== Elongator complex protein 3 (Elp3) in Mus musculus [Q9CZX0] ==

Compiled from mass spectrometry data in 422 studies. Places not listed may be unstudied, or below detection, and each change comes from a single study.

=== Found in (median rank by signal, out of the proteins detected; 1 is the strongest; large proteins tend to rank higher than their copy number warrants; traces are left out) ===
  granulosa cells; no. 200 of 3200 (1 study)
  somites; no. 770 of 7500 (1 study)
  anterior presomitic mesoderm; no. 770 of 7500 (1 study)
  posterior presomitic mesoderm; no. 780 of 7400 (1 study)
  NSC-34 cells; no. 760 of 6300 (1 study)
  head; no. 750 of 5800 (1 study)
  primary neurons; no. 960 of 9200 (1 study)
  retinal progenitor cells; no. 730 of 4700 (1 study)
  neocortex; no. 840 of 5100 (1 study)
  embryonic cerebral cortex; no. 930 of 6200 (2 studies, 810 to 1000)
  tail tendon; no. 600 of 2300 (1 study)
  blood progenitor cells; no. 1200 of 8300 (1 study)
  spermatocytes; no. 1200 of 7000 (1 study)
  adipose tissue; no. 1200 of 6500 (1 study)
  hippocampal neurons; no. 1200 of 7300 (2 studies, 870 to 1600)
  neural progenitor cells; no. 990 of 4600 (2 studies, 690 to 1300)
  activated CD4+ T cells; no. 1000 of 4600 (2 studies, 740 to 1300)
  neuroblastoma tumor; no. 1400 of 8200 (2 studies, 930 to 1800)
  muscle satellite cells; no. 860 of 2700 (1 study)
  activated B cells; no. 1500 of 7800 (2 studies, 1400 to 1500)
  immortalized macrophages; no. 1200 of 4900 (1 study)
  fetal liver HSPCs; no. 1000 of 3800 (1 study)
  pancreatic cancer organoids; no. 1200 of 5100 (1 study)
  LLC cells; no. 1300 of 5500 (1 study)
  N9 microglia; no. 1400 of 6300 (1 study)
  embryo head; no. 1500 of 7400 (1 study)
  cortical neurons (Mus musculus with West Nile virus); no. 1200 of 4800 (1 study)
  gastruloids; no. 1300 of 5000 (1 study)
  neural stem cells; no. 1100 of 4000 (3 studies, 980 to 2100)
  pluripotent stem cells; no. 1500 of 7000 (1 study)
  cortical astrocytes; no. 1500 of 6500 (1 study)
  BMA3.1A7 cells; no. 1400 of 5500 (1 study)
  E0771 cells; no. 1500 of 6000 (1 study)
  spermatogonia; no. 1500 of 5900 (2 studies, 1200 to 1700)
  pancreatic epithelial cells; no. 1400 of 5400 (1 study)
  inhibitory forebrain neurons; no. 1200 of 3800 (1 study)
  CGR8 cells; no. 1500 of 6000 (1 study)
  hematopoietic progenitor cells; no. 1600 of 6600 (1 study)
  Ba/F3 cells; no. 1500 of 5300 (2 studies, 1100 to 1800)
  primary myoblasts; no. 1600 of 6000 (1 study)
  pancreatic islets; no. 1600 of 5900 (5 studies, 1100 to 2000)
  thymus; no. 1800 of 7800 (3 studies, 1700 to 2000)
  lymph node T cells; no. 1700 of 7000 (1 study)
  thalamus; no. 2000 of 8800 (1 study)
  hypothalamus; no. 1700 of 6200 (6 studies, 1500 to 3100)
  cytotoxic T cells; no. 1700 of 6600 (5 studies, 1500 to 3200)
  ML-1 cells; no. 1800 of 7000 (1 study)
  AML12 cells; no. 1400 of 4100 (3 studies, 540 to 2500)
  LM3 cells; no. 1600 of 5800 (1 study)
  T cells; no. 1900 of 6800 (2 studies, 1600 to 2100)
  IMG microglial cells; no. 2000 of 7700 (2 studies, 1300 to 2700)
  pre-B cells; no. 1300 of 3100 (1 study)
  midbrain; no. 1700 of 5100 (1 study)
  CD8+ T cells; no. 1900 of 6700 (12 studies, middle half 1600 to 2200)
  immortalized bone marrow-derived macrophages; no. 1700 of 5100 (3 studies, 1200 to 1800)
  γδT17 cells; no. 1800 of 6100 (1 study)
  cortical neurons; no. 1700 of 5500 (7 studies, 920 to 2500)
  C2C12 cells; no. 1800 of 6100 (2 studies, 1400 to 2200)
  oocytes; no. 1600 of 4700 (2 studies, 780 to 2500)
  lens; no. 1300 of 3100 (2 studies, 1100 to 1500)
  cardiac outflow tract; no. 1900 of 6200 (1 study)
  glomeruli; no. 2400 of 9700 (1 study)
  embryonic stem cells; no. 1700 of 5000 (25 studies, middle half 1200 to 1900)
  cortical cultures (Mus musculus with Human alphaherpesvirus 1); no. 1500 of 4100 (1 study)
  B16-F10 cells; no. 2100 of 7400 (1 study)
  spinal cord neural stem cells; no. 1800 of 5400 (1 study)
  nucleus pulposus; no. 1600 of 4300 (1 study)
  muscle stem cells; no. 2100 of 6900 (1 study)
  fibroblasts; no. 2000 of 6400 (2 studies, 1800 to 2300)
  Neuro-2a cells; no. 2200 of 7200 (2 studies, 1000 to 3300)
  Th2 cells; no. 2200 of 7200 (2 studies, 2000 to 2300)
  retina; no. 2000 of 5400 (6 studies, 1400 to 2600)
  embryo; no. 2000 of 5400 (2 studies, 880 to 3100)
  embryonic fibroblasts; no. 2200 of 6400 (19 studies, middle half 1700 to 2500)
  NIH-3T3 cells; no. 2000 of 5300 (6 studies, 1500 to 3500)
  blood myeloid cells; no. 2200 of 6000 (1 study)
  brainstem; no. 2000 of 5000 (2 studies, 630 to 3300)
  B16 cells; no. 2100 of 5600 (1 study)
  cortical cultures; no. 1800 of 4200 (1 study)
  MEF cells; no. 2100 of 5100 (1 study)
  reticulocytes; no. 1300 of 2000 (1 study)
  naive CD4+ T cells; no. 1900 of 4200 (2 studies, 1700 to 2100)
  MIN6 cells; no. 2200 of 5600 (2 studies, 1200 to 3200)
  AML cells; no. 2200 of 5600 (1 study)
  testis; no. 2500 of 7200 (5 studies, 1300 to 3500)
  nucleus accumbens; no. 2200 of 5400 (1 study)
  preCFU-E bone marrow progenitors; no. 2000 of 4400 (1 study)
  forepaw; no. 1800 of 3500 (1 study)
  RAW264.7 cells; no. 2200 of 5300 (3 studies, 1300 to 2200)
  preMegE bone marrow progenitors; no. 2000 of 4200 (1 study)
  forebrain excitatory neurons; no. 2100 of 4700 (1 study)
  podocytes; no. 2600 of 7400 (1 study)
  sperm; no. 2000 of 4200 (1 study)
  astrocytes; no. 2500 of 6800 (2 studies, 1400 to 3700)
  B cells; no. 2500 of 6800 (2 studies, 2200 to 2800)
  brain; no. 2400 of 5900 (30 studies, middle half 2100 to 3000)
  cerebral cortex; no. 2500 of 6600 (9 studies, middle half 2100 to 3100)
  lung tumor; no. 2200 of 5000 (2 studies, 1500 to 2900)
  Hoxb8 progenitor cells; no. 2100 of 4800 (1 study)
  colon; no. 2800 of 8200 (4 studies, 1800 to 4800)
  lineage-negative bone marrow cells; no. 2000 of 4000 (1 study)
  brain endothelial cells; no. 2600 of 7200 (1 study)
  round spermatids; no. 2400 of 6100 (2 studies, 2100 to 2800)
  cancer-associated fibroblasts; no. 2300 of 5500 (1 study)
  spinal cord; no. 2300 of 5300 (2 studies, 1400 to 3100)
  spleen B cells; no. 2400 of 5900 (2 studies, 2300 to 2500)
  activated splenocytes; no. 2200 of 5000 (1 study)
  ovary; no. 2600 of 6900 (2 studies, 2200 to 3100)
  spleen; no. 2800 of 7800 (8 studies, middle half 2500 to 3000)
  spinal cord stem cell cultures; no. 2200 of 4900 (1 study)
  cerebellum; no. 2500 of 6000 (7 studies, 1300 to 3900)
  natural killer cells; no. 2200 of 4600 (2 studies, 1500 to 2800)
  iKras PDAC cells; no. 2300 of 5100 (1 study)
  BV-2 cells; no. 2500 of 6200 (3 studies, 1000 to 2700)
  sciatic nerve; no. 2700 of 7000 (3 studies, 2600 to 3600)
  intestinal organoids; no. 2400 of 5300 (2 studies, 2300 to 2500)
  striatum; no. 2600 of 6500 (5 studies, 1700 to 3500)
  naive CD8+ T cells; no. 2300 of 4700 (2 studies, 1800 to 2700)
  induced regulatory T cells; no. 2000 of 3800 (1 study)
  C2C12 myotubes; no. 2000 of 3800 (3 studies, 1400 to 4200)
  bone marrow; no. 2900 of 7600 (2 studies, 2300 to 3400)
  microglia; no. 2600 of 6100 (6 studies, 1700 to 3900)
  tenocytes; no. 2600 of 6200 (1 study)
  mini-oocytes; no. 2600 of 6000 (1 study)
  bone marrow pro/pre-B cells; no. 2200 of 4200 (1 study)
  small cell lung cancer cells; no. 2600 of 5700 (1 study)
  Hepa 1-6 cells; no. 3000 of 7800 (1 study)
  hepatoma cells; no. 3200 of 8600 (1 study)
  mixed forebrain culture; no. 2000 of 3300 (1 study)
  Th17 cells; no. 2400 of 4600 (2 studies, 1600 to 3200)
  skin fibroblasts; no. 2600 of 5400 (1 study)
  J774A.1 cells; no. 2700 of 5900 (1 study)
  T-cell blasts; no. 2300 of 4100 (1 study)
  dorsal root ganglion; no. 3300 of 8800 (2 studies, 3200 to 3500)
  hippocampus; no. 2600 of 5100 (24 studies, middle half 2000 to 3000)
  hepatocytes; no. 3100 of 7600 (3 studies, 2200 to 4200)
  colon epithelial cells; no. 3000 of 6800 (3 studies, 2900 to 4400)
  subcutaneous adipose tissue; no. 3400 of 8700 (1 study)
  lung adenocarcinoma cells; no. 2700 of 5500 (1 study)
  visceral adipose tissue; no. 3400 of 8700 (1 study)
  MH22a cells; no. 2900 of 6300 (1 study)
  CD4+ T cells; no. 3100 of 7100 (6 studies, 2300 to 3600)
  blastocyst; no. 2700 of 5100 (2 studies, 2500 to 2800)
  Paneth cells (Mus musculus with Salmonella enterica); no. 2500 of 4600 (1 study)
  liver; no. 2900 of 5900 (40 studies, middle half 2500 to 3600)
  full-grown oocytes; no. 2500 of 4200 (1 study)
  pancreas; no. 3300 of 7400 (2 studies, 3000 to 3600)
  diaphragm; no. 3000 of 6100 (1 study)
  submandibular gland; no. 2400 of 3900 (1 study)
  olfactory bulb; no. 2800 of 5200 (2 studies, 2000 to 3600)
  prefrontal cortex; no. 3000 of 6200 (3 studies, 3000 to 3100)
  cortico-hippocampal neurons; no. 2400 of 3800 (1 study)
  Paneth cells; no. 2700 of 4600 (1 study)
  kidney glomerulus; no. 3700 of 8800 (1 study)
  gonadal white adipocytes; no. 3500 of 7600 (1 study)
  bEnd.3 cells; no. 2900 of 5300 (2 studies, 2900 to 3000)
  skeletal muscle; no. 3500 of 7500 (2 studies, 2900 to 4100)
  back skin; no. 2400 of 3600 (1 study)
  epididymal white adipose tissue; no. 3200 of 6200 (3 studies, 3100 to 3400)
  paw skin; no. 3400 of 6900 (2 studies)
  distal colon; no. 3100 of 6000 (1 study)
  gonadal adipose tissue; no. 3300 of 6400 (1 study)
  proximal colon; no. 3100 of 5900 (1 study)
  mIMCD-3 cells; no. 2900 of 5100 (2 studies, 2600 to 3200)
  CLU177 cells; no. 2600 of 4100 (1 study)
  sublingual gland; no. 2600 of 3900 (1 study)
  ileum; no. 3300 of 6100 (1 study)
  Pfa1 cells; no. 2700 of 4100 (1 study)
  thoracic aorta; no. 3700 of 7900 (1 study)
  macrophages; no. 3100 of 5500 (2 studies, 2900 to 3400)
  heart; no. 3300 of 5900 (6 studies, 2600 to 3800)
  bone marrow-derived macrophages; no. 3400 of 6300 (6 studies, 3000 to 4100)
  colon (Mus musculus with Citrobacter rodentium); no. 3000 of 4700 (1 study)
  kidney; no. 3400 of 6300 (14 studies, middle half 2700 to 3800)
  spinal cord macrophages; no. 4000 of 8400 (1 study)
  cultured microglia; no. 3600 of 7000 (1 study)
  calvarial osteoblasts; no. 3000 of 4800 (1 study)
  stomach; no. 3800 of 7700 (3 studies, 2600 to 3900)
  soleus muscle; no. 3100 of 5000 (3 studies, 2700 to 3400)
  lung; no. 3700 of 7000 (9 studies, middle half 2900 to 3900)
  calvaria; no. 3000 of 4600 (1 study)
  preosteoclasts; no. 3300 of 5600 (1 study)
  brown adipose tissue; no. 3800 of 7000 (2 studies, 3300 to 4200)
  subcutaneous white adipose tissue; no. 3600 of 6100 (3 studies, 2800 to 3700)
  heart left ventricle; no. 3300 of 5100 (1 study)
  MutuDC cells; no. 3700 of 6400 (1 study)
  pericytes; no. 3200 of 5000 (1 study)
  forebrain; no. 4000 of 7600 (1 study)
  intestine; no. 4200 of 8000 (1 study)
  mast cells; no. 3900 of 6600 (1 study)
  peritoneal macrophages; no. 4000 of 6800 (1 study)
  pancreatic cancer cells; no. 4100 of 7100 (1 study)
  kidney tubules; no. 3900 of 6600 (1 study)
  marginal zone B cells; no. 3400 of 4900 (1 study)
  splenic marginal zone B cells; no. 3400 of 4900 (1 study)
  cardiomyocytes; no. 3700 of 5500 (1 study)
  forearm bone; no. 3900 of 6400 (1 study)
  glomerulus; no. 4300 of 7200 (2 studies, 3500 to 5200)
  large intestine; no. 4500 of 7300 (1 study)
  pelvis; no. 4200 of 6100 (1 study)
  small intestine; no. 4400 of 6900 (1 study)
  liver sinusoidal endothelial cells; no. 4400 of 6500 (1 study)
  bone marrow inflammatory monocytes; no. 4500 of 6700 (1 study)
  femur; no. 4400 of 6200 (1 study)
  intestinal epithelial cells; no. 5000 of 7300 (1 study)

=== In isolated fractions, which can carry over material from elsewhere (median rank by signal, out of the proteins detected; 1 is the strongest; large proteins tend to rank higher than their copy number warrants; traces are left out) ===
  hippocampus, cytosol; no. 500 of 7800 (1 study)
  stem cells, chromatin; no. 440 of 4600 (1 study)
  cerebral cortex, cytosol; no. 600 of 8200 (1 study)
  neocortex, 80S ribosomes; no. 480 of 2200 (1 study)
  cortical neurons, membranes; no. 490 of 1900 (1 study)
  cerebral cortex, synaptosomes; no. 1100 of 8100 (1 study)
  hippocampus, synaptosomes; no. 1100 of 8100 (1 study)
  mesothelial cells, cytosol; no. 840 of 4200 (1 study)
  pluripotent stem cells, chromatin; no. 1000 of 5600 (1 study)
  embryonic stem cells, mitotic chromosomes; no. 800 of 3100 (1 study)
  pancreas, soluble fraction; no. 1100 of 4000 (1 study)
  embryonic stem cells, nucleus; no. 1100 of 4200 (1 study)
  epiblast stem cells, chromatin; no. 1100 of 4000 (1 study)
  bone marrow, cytoplasm; no. 1600 of 7300 (1 study)
  small intestinal epithelial cells, cytosol; no. 1300 of 4900 (1 study)
  C2C12 cells, cytoplasm; no. 1800 of 6900 (1 study)
  bone marrow, membranes; no. 2600 of 8900 (1 study)

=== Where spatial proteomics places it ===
  cytoplasm; liver

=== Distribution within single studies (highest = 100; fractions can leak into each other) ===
  thymus 100, spleen 39
  blastocyst 100, MII oocytes 33, late 2-cell embryo 32, late 1-cell embryo 31, down to 4-cell embryo 18
  BV-2 cells 100, cultured microglia 40, microglia 35
  bone marrow 100, spleen 91, brain 87, gonadal adipose tissue 64, down to heart 27
  fractions of neural stem cells: cytosol 100, whole 60, nucleus 31
  fractions of 4T1 cells: large extracellular vesicles 100, small extracellular vesicles 80, blebbisomes 53, 2800 g pellet 44

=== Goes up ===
  activated vs naive, in primary B cells from mouse lymph nodes: 2.2-fold (n=3)
  TLR9 ligand added vs none, in Rock1 knockout B cells stimulated with anti-IgM and anti-CD40, in splenic CD23+ B cells from mice, purified and stimulated in vitro: 1.3-fold (n=4)
  anti-IgM (40 h) vs naive, in B cells purified from lymph nodes of adult C57BL/6 mice: 1.8-fold (n=3)
  anti-IgM + anti-CD40 (40 h) vs naive, in B cells purified from lymph nodes of adult C57BL/6 mice: 2.1-fold (n=3)
  anti-IgM + anti-CD40 + IL-4 (40 h) vs naive, in B cells purified from lymph nodes of adult C57BL/6 mice: 1.8-fold (n=3)
  leukemia with homozygous mutant IL7R vs control pro/pre-B cells, in sorted CD45-intermediate B220-intermediate IgM-negative pro- and pre-B cell precursors from bone marrow of mice: 1.6-fold (n=3)
  CD3/CD28 stimulation for 48 h vs not stimulated, Foxk1 knockout, in CD8+ T cells from wild-type mice: 1.8-fold (n=4)
  day 3 vs day 0 of reprogramming, wild-type, in mouse embryonic fibroblasts and early iPSC colonies during reprogramming with Yamanaka factors: 2.9-fold (n=3)
  day 3 vs day 0 of reprogramming, CYLD-deficient, in mouse embryonic fibroblasts and early iPSC colonies during reprogramming with Yamanaka factors: 2.5-fold (n=3)
  120 h vs 0 h, in mouse embryonic stem cell-derived gastruloids: 1.5-fold (n=3)
  Alpk3 W1538X mutant (control AAV9) vs wild type, in hearts of adult C57BL/6J mice: 1.6-fold (n=5)
  Rbm20 R636Q knock-in vs wild type, in NP-40 soluble fraction of left ventricles of 14-17 week old mice: 1.4-fold (n=6)
  ethanol vs untreated, in wild-type cells, in mouse kidney medullary (KM) cells: quantified only in WT EtOH (n=3)
  hepatocyte-specific Atg7 knockout vs control, in cytoplasmic fraction of livers from 3-month-old C57BL/6 mice: 2.5-fold
  hepatocyte Atg7 knockout with p62 S351A vs control, in cytoplasmic fraction of livers from 3-month-old C57BL/6 mice: 2.1-fold
  32 °C vs 37 °C, both in 350 mOsm/l medium, in quiescent primary lung fibroblasts from mice, grown to confluence in culture: 1.4-fold (n=2)

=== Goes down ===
  LPS (10 ng/ml, 24 h) vs untreated, in bone marrow-derived macrophages differentiated in vitro with M-CSF from C57BL/6J mice: 1.5-fold (n=4)
  4 weeks vs 1 week of age, in brain of C57BL/6J mice: 2.1-fold (n=9)
  sorafenib vs DMSO, in C2C12 mouse myotubes: 2.6-fold (n=3)
  Acly shRNA knockdown vs control, in mouse C3H10T1/2 cells: 1.8-fold (n=3)
  CYLD-deficient vs wild-type, day 3 of reprogramming, in mouse embryonic fibroblasts and early iPSC colonies during reprogramming with Yamanaka factors: 1.7-fold (n=3)
  Elp3 knockout vs control, both DMSO, in mouse EPP2 pancreatic cancer cells with doxycycline-induced Cas9: 7.3-fold (n=5)
  Elp3 knockout vs control, both with 50 nM rapamycin, in mouse EPP2 pancreatic cancer cells with doxycycline-induced Cas9: 7.2-fold (n=5)
  6-AN/Cys@ZIF-8 (24 h) vs untreated, in mouse Hepa1-6 hepatoma cells: 1.5-fold (n=4)
  day 4 neutrophils vs day 0 progenitors, control cells, in neutrophils differentiated from mouse Hoxb8 cells for 4 days vs mouse Hoxb8 cell-derived progenitors, before differentiation: 2.7-fold (n=3)
  LPS (12 h) vs untreated, in immortalised bone marrow-derived macrophages (iBMDM) from mice, control sgRNA: 1.5-fold (n=4)
  differentiated enterocyte-like state (Wnt inhibition with IWP-2) vs crypt-like state (Wnt stimulation with CHIR99021), in mini-gut organoids grown from mouse Lgr5+ intestinal stem cells in Matrigel: 2.8-fold (n=3)
  differentiated (Wnt inhibition, IWP-2) vs crypt-like (Wnt stimulation, CHIR99021), in mini-gut organoids grown in Matrigel from mouse Lgr5+ intestinal stem cells: 3-fold (n=3)
  4 weeks vs 1 week of age, in kidney of C57BL/6J mice: 1.8-fold (n=10)
  Neisseria OMVs (50 µg/mL, 24 h) vs PBS, in mouse macrophages in culture: 2.3-fold (n=3)
  poly(I:C) (10 µg/ml, 24 h) vs untrained, in macrophages differentiated in culture from mouse Hoxb8 progenitors with M-CSF: quantified only in untrained (n=4)
  osmotic stress (sucrose 450 mosm/L, 24 h) vs control medium, both mock transfected, in mouse embryonic fibroblast (MEF) cells: 1.6-fold (n=5)
  osmotic stress (sucrose 450 mosm/L, 24 h) vs control medium, both Bpgm knockdown, in mouse embryonic fibroblast (MEF) cells: 1.9-fold (n=5)
  bafilomycin A1 vs mock, in MutuDC dendritic cell line from mouse: 1.8-fold (n=3)
  postnatal day 10 vs day 5, in oocytes isolated from mouse ovaries: 1.6-fold (n=6)
  IFN-γ and LPS (24 h) vs untreated, in mouse RAW264.7 macrophage cell line: 2-fold (n=3, technical repeats)
  Maea conditional knockout vs wild type, in sorted blood reticulocytes of mice: 1.4-fold (n=3)
  Ube2h conditional knockout (Vav1-Cre) vs wild type, in sorted blood reticulocytes of mice: 1.3-fold (n=3)

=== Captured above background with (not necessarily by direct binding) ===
  AP-2α pull-down vs control IgG, in anti-AP-2α pull-downs from embryonic mouse telencephalon (cortex) lysates vs anti-IgG pull-downs from embryonic mouse telencephalon (cortex) lysates: quantified only in AP-2α pull-down (n=5)
  BRD2 (anti-mAID) pull-down vs IgG control, in anti-mAID pull-downs from nuclear extracts of mouse embryonic stem cells with endogenous BRD2-mAID-V5: quantified only in BRD2 pull-down (n=3)

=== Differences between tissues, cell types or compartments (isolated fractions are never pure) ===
  kidney vs brain, in Mus musculus: 1.4-fold lower (n=2)
  liver vs brain, in Mus musculus: 1.4-fold lower (n=2)
  nucleus vs whole cell input, in mouse neural stem cells: 1.9-fold lower (n=4)
  nucleus vs cytosol, in mouse neural stem cells: 3.3-fold lower (n=4)
  podocytes vs endothelial cells, in Mus musculus: 2.1-fold higher (n=5)
  exosomes vs parental cell lysate, in Mus musculus T-cell blasts: 1.7-fold lower (n=3)
  thymus vs spleen, in Mus musculus: 1.8-fold higher (n=3)

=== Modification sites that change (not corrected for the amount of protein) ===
  Y329 phosphotyrosine (Q9CZX0): Fgfr2 lacking exon 18 vs full-length Fgfr2, in mouse NMuMG mammary epithelial cells stably expressing the indicated construct: 2.2-fold lower (n=3)